BcDNA:RE63412 (E2 ubiquitin-conjugating enzyme) in Drosophila melanogaster [Q8SYG3]

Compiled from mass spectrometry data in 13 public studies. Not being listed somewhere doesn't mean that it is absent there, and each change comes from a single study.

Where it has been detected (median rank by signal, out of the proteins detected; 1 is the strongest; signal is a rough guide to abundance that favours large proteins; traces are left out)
embryo [rank 310 of 1600 (1 study)]
prepupa [rank 830 of 6900 (1 study)]
larva [rank 1100 of 5100 (2 studies, 1000 to 1100)]
head [rank 1100 of 5300 (3 studies, 1000 to 1200)]
S2 cells [rank 580 of 1400 (1 study)]
S2 cells (Drosophila melanogaster with Cricket paralysis virus) [rank 620 of 1400 (1 study)]
flight muscle [rank 820 of 2200 (1 study)]
testis [rank 1600 of 5700 (1 study)]
midgut [rank 1000 of 2400 (1 study)]

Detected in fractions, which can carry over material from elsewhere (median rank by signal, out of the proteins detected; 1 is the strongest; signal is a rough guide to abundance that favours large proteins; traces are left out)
L2-4 cells, cytoplasm [rank 170 of 3300 (1 study)]
L2-4 cells, membranes [rank 300 of 3900 (1 study)]
L2-4 cells, soluble nuclear extract [rank 340 of 3800 (1 study)]
L2-4 cells, chromatin [rank 440 of 3400 (1 study)]
L2-4 cells, final pellet [rank 780 of 3300 (1 study)]

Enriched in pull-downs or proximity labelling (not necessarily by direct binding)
cytosolic V5-TurboID vs lacZ without TurboID — NeutrAvidin pull-downs of biotinylated proteins from fat body of Drosophila melanogaster larvae 6 h after wing imaginal disc ablation — quantified only in cytosolic V5-TurboID (n=3)
cytosolic V5-TurboID vs lacZ without TurboID — NeutrAvidin pull-downs of biotinylated proteins from fat body of Drosophila melanogaster larvae 0 h after wing imaginal disc ablation — quantified only in cytosolic V5-TurboID (n=3)
cytosolic V5-TurboID vs lacZ without TurboID — NeutrAvidin pull-downs of biotinylated proteins from fat body of non-ablated Drosophila melanogaster larvae, sampled at the 0 h time point — quantified only in cytosolic V5-TurboID (n=3)

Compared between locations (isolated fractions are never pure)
jump muscle vs flight muscle — Drosophila melanogaster — 1.6× higher (n=2)